**APZ42_027163 Peroxin-19, Daphnia magna**

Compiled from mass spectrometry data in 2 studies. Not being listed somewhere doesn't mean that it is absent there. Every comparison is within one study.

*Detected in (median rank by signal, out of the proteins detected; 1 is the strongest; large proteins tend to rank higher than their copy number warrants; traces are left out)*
* gut; #1300 of 5000 (1 study)
* whole body; #1200 of 4400 (1 study)
* whole organism; #1600 of 2300 (1 study)